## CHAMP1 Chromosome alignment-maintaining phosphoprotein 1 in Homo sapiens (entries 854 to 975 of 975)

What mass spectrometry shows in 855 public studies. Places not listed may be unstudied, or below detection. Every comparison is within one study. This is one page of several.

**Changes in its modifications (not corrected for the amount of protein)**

- S427 and/or S432 and/or S436 phosphorylation (Q96JM3): 10% serum (10 min) vs untreated — human ML-1 cells — 1.7× lower (n=4)
- S427 and/or S432 and/or S436 phosphorylation (Q96JM3): 2 µM rosiglitazone vs solvent control — differentiated human SGBS adipocytes at day 12 — 7.7× higher (n=4)
- S432 phosphorylation (Q96JM3): hypoxia and glucose deprivation vs normoxia and glucose-replete — human 5637 bladder cancer cells — 2.1× lower (n=3)
- S432 phosphorylation (Q96JM3): activation for 6 h vs unstimulated — human Jurkat T cells — 1.7× higher (n=3)
- S432 phosphorylation (Q96JM3): DYRK1A(WT)-SFB overexpression vs parental — human RPE-1 retinal pigment epithelial cells — 2.1× higher (n=4)
- S432 phosphorylation (Q96JM3): kinase-dead DYRK1A(K188R)-SFB vs wild-type DYRK1A-SFB overexpression — human RPE-1 retinal pigment epithelial cells — 2.3× lower (n=4)
- S432 phosphorylation (Q96JM3): SCF (8 min) vs untreated — human skin-derived mast cells cultured from skin — 4.4× higher (n=3)
- S432 phosphorylation (Q96JM3): SCF (30 min) vs untreated — human skin-derived mast cells cultured from skin — 4.8× higher (n=3)
- S432 phosphorylation (Q96JM3): SCF (8 min) vs untreated — human skin-derived mast cells cultured from foreskin tissue — 4.4× higher (n=3)
- S432 phosphorylation (Q96JM3): SCF (30 min) vs untreated — human skin-derived mast cells cultured from foreskin tissue — 4.8× higher (n=3)
- S432 phosphorylation (Q96JM3): LB-100 (4 µM, 12 h) vs untreated — human SW-480 colorectal adenocarcinoma cells — 1.7× lower (n=4)
- S436 phosphorylation (Q96JM3): hypoxia and glucose deprivation vs normoxia and glucose-replete — human 5637 bladder cancer cells — 2.1× lower (n=3)
- S436 phosphorylation (Q96JM3): HBSS starvation (1 h) vs fed DMEM — human A549 cells — 2.3× lower (n=6)
- S436 phosphorylation (Q96JM3): 30 min anti-IgM stimulation vs unstimulated, both with DMSO solvent — human BL-2 Burkitt lymphoma cells — 1.5× lower (n=2)
- S436 phosphorylation (Q96JM3): Salmonella infection (30 min) vs uninfected — human HCT116 cells — 2.3× lower (n=3)
- S436 phosphorylation (Q96JM3): activation for 6 h vs unstimulated — human Jurkat T cells — 1.8× higher (n=3)
- S436 phosphorylation (Q96JM3): cisplatin for 24 h vs untreated, V5-CT45 cells — human OVCAR5 ovarian cancer cells — 3× lower (n=4)
- S436 phosphorylation (Q96JM3): SCF (8 min) vs untreated — human skin-derived mast cells cultured from skin — 1.6× higher (n=3)
- S436 phosphorylation (Q96JM3): SCF (30 min) vs untreated — human skin-derived mast cells cultured from skin — 2.2× higher (n=3)
- S436 phosphorylation (Q96JM3): SCF (8 min) vs untreated — human skin-derived mast cells cultured from foreskin tissue — 1.6× higher (n=3)
- S436 phosphorylation (Q96JM3): SCF (30 min) vs untreated — human skin-derived mast cells cultured from foreskin tissue — 2.2× higher (n=3)
- S436 phosphorylation (Q96JM3): 8 days vs 0 min of differentiation — human pluripotent stem cells differentiating into cerebral organoids — 1.5× lower (n=4)
- S436 phosphorylation (Q96JM3): LB-100 (4 µM, 12 h) vs untreated — human SW-480 colorectal adenocarcinoma cells — 1.6× lower (n=4)
- S443 phosphorylation (Q96JM3): lapatinib (24 h) vs DMSO — human OE19 oesophageal adenocarcinoma cells — 1.5× higher (n=3)
- S443 phosphorylation (Q96JM3): cisplatin for 24 h vs untreated, V5 control cells — human OVCAR5 ovarian cancer cells — 2.9× higher (n=4)
- S445 phosphorylation (Q96JM3): MRTX1257 (24 h) vs DMSO — human NCI-H358 lung cancer cells — 1.6× higher (n=4)
- S445 phosphorylation (Q96JM3): okadaic acid vs untreated — human retinal pigment epithelial cells — 1.3× lower (n=3)
- S445 phosphorylation (Q96JM3): 4 days vs 0 min of differentiation — human pluripotent stem cells differentiating into cerebral organoids — 1.9× higher (n=4)
- S445 phosphorylation (Q96JM3): 8 days vs 0 min of differentiation — human pluripotent stem cells differentiating into cerebral organoids — 1.8× higher (n=4)
- S452 phosphorylation (Q96JM3): CT45 siRNA vs control siRNA, carboplatin — human 59M ovarian cancer cells — 1.9× higher (n=4)
- S452 phosphorylation (Q96JM3): activation for 6 h vs unstimulated — human Jurkat T cells — 2× higher (n=3)
- S452 phosphorylation (Q96JM3): copanlisib plus subasumstat (24 h) vs vehicle control (24 h) — human pancreatic ductal adenocarcinoma cells — 1.8× lower (n=3)
- S452 phosphorylation (Q96JM3): okadaic acid vs untreated — human retinal pigment epithelial cells — 1.4× lower (n=3)
- S459 phosphorylation (Q96JM3): hypoxia and glucose deprivation vs normoxia and glucose-replete — human 5637 bladder cancer cells — 1.8× lower (n=3)
- S459 phosphorylation (Q96JM3): CT45 siRNA vs control siRNA, carboplatin — human 59M ovarian cancer cells — 1.9× lower (n=4)
- S459 phosphorylation (Q96JM3): MRTX1257 (24 h) vs DMSO — human MIA PaCa-2 pancreatic cancer cells — 1.3× lower (n=4)
- S459 phosphorylation (Q96JM3): USP7 inhibitor (4 h) vs untreated — human retinal pigment epithelial cells — 1.3× lower (n=2)
- S459 phosphorylation (Q96JM3): 2 µM rosiglitazone vs solvent control — differentiated human SGBS adipocytes at day 12 — 3.4× higher (n=4)
- S459 phosphorylation (Q96JM3): differentiated adipocytes (solvent) vs preadipocytes — differentiated human SGBS adipocytes at day 12 vs human SGBS preadipocytes — 7.4× lower (n=4)
- S459 phosphorylation (Q96JM3): 8 days vs 0 min of differentiation — human pluripotent stem cells differentiating into cerebral organoids — 1.3× lower (n=4)
- S462 phosphorylation (Q96JM3): 8 days vs 0 min of differentiation — human pluripotent stem cells differentiating into cerebral organoids — 1.4× lower (n=4)
- S462 phosphorylation (Q96JM3): TNF (3 h) vs DMSO vehicle — human U937 cells (control clones) — 4.6× higher (n=7)
- S462 phosphorylation (Q96JM3): TNF plus Smac mimetic plus IDN-6556 vs TNF plus Smac mimetic (3 h) — human U937 cells (control clones) — quantified only in TNF+Smac 3 h (n=7)
- S468 phosphorylation (Q96JM3): 10% serum (10 min) vs untreated — human BT-474 cells — 5.1× lower (n=4)
- S471 phosphorylation (Q96JM3): HBSS starvation (1 h) vs fed DMEM — human A549 cells — 2.8× higher (n=6)
- S471 phosphorylation (Q96JM3): rapamycin (1 h) vs untreated in DMEM — human A549 cells — 3.2× higher (n=6)
- S472 phosphorylation (Q96JM3): HBSS starvation (1 h) vs fed DMEM — human A549 cells — 2.2× higher (n=6)
- S472 phosphorylation (Q96JM3): rapamycin (1 h) vs untreated in DMEM — human A549 cells — 2.7× higher (n=6)
- S472 phosphorylation (Q96JM3): DYRK1A(WT)-SFB overexpression vs parental — human RPE-1 retinal pigment epithelial cells — 1.6× lower (n=4)
- S476 phosphorylation (Q96JM3): cisplatin for 24 h vs untreated, V5-CT45 cells — human OVCAR5 ovarian cancer cells — 2.1× lower (n=4)
- S476 phosphorylation (Q96JM3): USP7 inhibitor (2 h) vs untreated — human retinal pigment epithelial cells — 1.3× lower (n=3)
- S476 phosphorylation (Q96JM3): USP7 inhibitor (4 h) vs untreated — human retinal pigment epithelial cells — 1.5× lower (n=2)
- S476 phosphorylation (Q96JM3): okadaic acid vs untreated — human retinal pigment epithelial cells — 1.5× lower (n=3)
- S476 phosphorylation (Q96JM3): 4 days vs 0 min of differentiation — human pluripotent stem cells differentiating into cerebral organoids — 1.4× higher (n=4)
- S476 phosphorylation (Q96JM3): 8 days vs 0 min of differentiation — human pluripotent stem cells differentiating into cerebral organoids — 1.3× higher (n=4)
- S476 phosphorylation (Q96JM3): LB-100 (4 µM, 12 h) vs untreated — human SW-480 colorectal adenocarcinoma cells — 1.5× lower (n=4)
- S476 phosphorylation (Q96JM3): 10 µM ALGERNON (72 h) vs untreated — human U251 glioblastoma cells — 2.1× lower (n=4)
- S507 phosphorylation (Q96JM3): hypoxia and glucose deprivation vs normoxia and glucose-replete — human 5637 bladder cancer cells — 1.7× lower (n=3)
- S507 phosphorylation (Q96JM3): CT45 siRNA vs control siRNA, untreated — human 59M ovarian cancer cells — 1.9× lower (n=4)
- S507 phosphorylation (Q96JM3): orthochromatic stage vs polychromatophilic stage — FACS-sorted erythroid cells from in vitro differentiation of human CD34+ hematopoietic stem and progenitor cells — 3.2× lower (n=4)
- S507 phosphorylation (Q96JM3): MRTX1257 (24 h) vs DMSO — human NCI-H358 lung cancer cells — 2.2× lower (n=4)
- S507 phosphorylation (Q96JM3): MRTX1257 (24 h) vs DMSO — human MIA PaCa-2 pancreatic cancer cells — 2.3× lower (n=4)
- S507 phosphorylation (Q96JM3): vvDD-IL2 vaccinia virus infection vs mock — human PANC-1 pancreatic carcinoma cells — 1.7× lower (n=4)
- S507 phosphorylation (Q96JM3): 8 days vs 0 min of differentiation — human pluripotent stem cells differentiating into cerebral organoids — 1.5× lower (n=4)
- S507 phosphorylation (Q96JM3): MRTX1257 (24 h) vs DMSO — human SW837 colorectal cancer cells — 1.6× lower (n=4)
- S542 phosphorylation (Q96JM3): CT45 siRNA vs control siRNA, untreated — human 59M ovarian cancer cells — 1.9× lower (n=4)
- S542 phosphorylation (Q96JM3): MRTX1257 (24 h) vs DMSO — human NCI-H358 lung cancer cells — 1.4× lower (n=4)
- S542 phosphorylation (Q96JM3): cisplatin for 24 h vs untreated, V5 control cells — human OVCAR5 ovarian cancer cells — 1.7× lower (n=4)
- S542 phosphorylation (Q96JM3): DYRK1B-SFB overexpression (doxycycline, 36 h) vs DYRK1B control line — human RPE1 epithelial cells — 1.4× lower (n=2)
- S572 phosphorylation (Q96JM3): 10% serum (10 min) vs untreated — human HaCaT cells — 3.2× higher (n=4)
- S572 phosphorylation (Q96JM3): 10% serum (10 min) vs untreated — human ML-1 cells — 2.7× higher (n=4)
- S572 phosphorylation (Q96JM3): copanlisib (24 h) vs vehicle control (24 h) — human pancreatic ductal adenocarcinoma cells — 2.5× lower (n=3)
- S572 phosphorylation (Q96JM3): copanlisib plus subasumstat (24 h) vs vehicle control (24 h) — human pancreatic ductal adenocarcinoma cells — 2.2× lower (n=3)
- S603 phosphorylation (Q96JM3): 10% serum (10 min) vs untreated — human cardiac myocytes (HCM) in culture — 1.6× higher (n=4)
- S603 phosphorylation (Q96JM3): MRTX1257 (24 h) vs DMSO — human NCI-H358 lung cancer cells — 2.2× lower (n=4)
- S603 phosphorylation (Q96JM3): MRTX1257 (24 h) vs DMSO — human MIA PaCa-2 pancreatic cancer cells — 2.3× lower (n=4)
- S603 phosphorylation (Q96JM3): DYRK1B-SFB overexpression (doxycycline, 36 h) vs DYRK1B control line — human RPE1 epithelial cells — 4.5× lower (n=2)
- S603 phosphorylation (Q96JM3): SCF (8 min) vs untreated — human skin-derived mast cells cultured from skin — 5.1× higher (n=3)
- S603 phosphorylation (Q96JM3): SCF (30 min) vs untreated — human skin-derived mast cells cultured from skin — 7.4× higher (n=3)
- S603 phosphorylation (Q96JM3): SCF (8 min) vs untreated — human skin-derived mast cells cultured from foreskin tissue — 5.1× higher (n=3)
- S603 phosphorylation (Q96JM3): SCF (30 min) vs untreated — human skin-derived mast cells cultured from foreskin tissue — 7.4× higher (n=3)
- S603 phosphorylation (Q96JM3): 4 days vs 0 min of differentiation — human pluripotent stem cells differentiating into cerebral organoids — 2.2× lower (n=4)
- S603 phosphorylation (Q96JM3): MRTX1257 (24 h) vs DMSO — human SW837 colorectal cancer cells — 1.3× lower (n=4)
- S615 phosphorylation (Q96JM3): 30 min anti-IgM stimulation vs unstimulated, both with DMSO solvent — human BL-2 Burkitt lymphoma cells — 4.4× lower (n=2)
- S615 phosphorylation (Q96JM3): 10% serum (10 min) vs untreated — human BT-474 cells — 11× lower (n=4)
- S627 phosphorylation (Q96JM3): orthochromatic stage vs polychromatophilic stage — FACS-sorted erythroid cells from in vitro differentiation of human CD34+ hematopoietic stem and progenitor cells — 2.9× lower (n=4)
- S627 phosphorylation (Q96JM3): monkeypox virus infection (12 h) vs mock — human foreskin fibroblast HFF-1 cells — 2.2× higher (n=5)
- S632 phosphorylation (Q96JM3): hypoxia and glucose deprivation vs normoxia and glucose-replete — human 5637 bladder cancer cells — 1.8× higher (n=3)
- S632 phosphorylation (Q96JM3): orthochromatic stage vs polychromatophilic stage — FACS-sorted erythroid cells from in vitro differentiation of human CD34+ hematopoietic stem and progenitor cells — 2.2× lower (n=4)
- S632 phosphorylation (Q96JM3): monkeypox virus infection (12 h) vs mock — human foreskin fibroblast HFF-1 cells — 2.1× lower (n=5)
- S632 phosphorylation (Q96JM3): cisplatin for 24 h vs untreated, V5-CT45 cells — human OVCAR5 ovarian cancer cells — 2× higher (n=4)
- S632 phosphorylation (Q96JM3): USP7 inhibitor (4 h) vs untreated — human retinal pigment epithelial cells — 1.6× higher (n=2)
- S633 phosphorylation (Q96JM3): cisplatin for 24 h vs untreated, V5-CT45 cells — human OVCAR5 ovarian cancer cells — 2.3× higher (n=4)
- S633 phosphorylation (Q96JM3): 10 µM L41 (72 h) vs untreated — human U251 glioblastoma cells — 1.7× lower (n=4)
- S651 phosphorylation (Q96JM3): cisplatin for 24 h vs untreated, V5 control cells — human OVCAR5 ovarian cancer cells — 2.2× higher (n=4)
- S651 phosphorylation (Q96JM3): cisplatin for 24 h vs untreated, V5-CT45 cells — human OVCAR5 ovarian cancer cells — 1.9× higher (n=4)
- S651 and/or S652 phosphorylation (Q96JM3): longdaysin (10 µM, 48 h) vs DMSO — human U2OS cells — 1.5× lower (n=3)
- S651 and/or S653 phosphorylation (Q96JM3): CT45 siRNA vs control siRNA, carboplatin — human 59M ovarian cancer cells — 2.3× higher (n=4)
- S652 phosphorylation (Q96JM3): overnight delay vs direct processing, both snap-frozen — mononuclear cells from acute myeloid leukemia patient blood, snap-frozen — quantified only in overnight, snap-frozen (n=2)
- S653 phosphorylation (Q96JM3): MRTX1257 (24 h) vs DMSO — human MIA PaCa-2 pancreatic cancer cells — 1.4× higher (n=4)
- S653 phosphorylation (Q96JM3): cisplatin for 24 h vs untreated, V5 control cells — human OVCAR5 ovarian cancer cells — 1.9× higher (n=4)
- S653 phosphorylation (Q96JM3): cisplatin for 24 h vs untreated, V5-CT45 cells — human OVCAR5 ovarian cancer cells — 1.7× higher (n=4)
- S653 phosphorylation (Q96JM3): MRTX1257 (72 h) vs DMSO — human SW837 colorectal cancer cells — 1.5× higher (n=4)
- S653 phosphorylation (Q96JM3): longdaysin (10 µM, 48 h) vs DMSO — human U2OS cells — 1.4× lower (n=3)
- S675 phosphorylation (Q96JM3): okadaic acid vs untreated — human retinal pigment epithelial cells — 1.7× lower (n=3)
- S675 phosphorylation (Q96JM3): DYRK1A(WT)-SFB overexpression vs parental — human RPE-1 retinal pigment epithelial cells — 1.6× lower (n=4)
- S675 phosphorylation (Q96JM3): kinase-dead DYRK1A(K188R)-SFB vs wild-type DYRK1A-SFB overexpression — human RPE-1 retinal pigment epithelial cells — 1.4× higher (n=4)
- S675 phosphorylation (Q96JM3): 8 days vs 0 min of differentiation — human pluripotent stem cells differentiating into cerebral organoids — 1.4× lower (n=4)
- S736 phosphorylation (Q96JM3): 30 min anti-IgM stimulation vs unstimulated, both with DMSO solvent — human BL-2 Burkitt lymphoma cells — 1.7× lower (n=2)
- S87 phosphorylation (Q96JM3): 30 min anti-IgM stimulation vs unstimulated, both with DMSO solvent — human BL-2 Burkitt lymphoma cells — 1.4× lower (n=2)
- S87 phosphorylation (Q96JM3): 10% serum (10 min) vs untreated — human DLD-1 cells — 2.8× lower (n=4)
- S87 phosphorylation (Q96JM3): 4 days vs 0 min of differentiation — human pluripotent stem cells differentiating into cerebral organoids — 1.4× higher (n=4)
- T152 phosphorylation (Q96JM3): 10% serum (10 min) vs untreated — human cardiac myocytes (HCM) in culture — 160× higher (n=4)
- T152 phosphorylation (Q96JM3): 10% serum (10 min) vs untreated — human DLD-1 cells — 40× higher (n=4)
- T152 phosphorylation (Q96JM3): 10% serum (10 min) vs untreated — human HaCaT cells — 53× higher (n=4)
- T152 phosphorylation (Q96JM3): Salmonella infection (30 min) vs uninfected — human HCT116 cells — 2.2× higher (n=3)
- T152 phosphorylation (Q96JM3): Salmonella infection for 2 h vs 30 min — human HCT116 cells — 2.4× lower (n=3)
- T169 phosphorylation (Q96JM3): 10% serum (10 min) vs untreated — human cardiac myocytes (HCM) in culture — 12× lower (n=4)
- T169 phosphorylation (Q96JM3): 10 µM ALGERNON (72 h) vs untreated — human U251 glioblastoma cells — 2.2× lower (n=4)
- T403 phosphorylation (Q96JM3): kinase-dead DYRK1A(K188R)-SFB vs wild-type DYRK1A-SFB overexpression — human RPE-1 retinal pigment epithelial cells — 1.4× lower (n=4)
- T458 phosphorylation (Q96JM3): 10% serum (10 min) vs untreated — human HaCaT cells — 53× higher (n=4)
- T674 phosphorylation (Q96JM3): 8 days vs 0 min of differentiation — human pluripotent stem cells differentiating into cerebral organoids — 1.4× lower (n=4)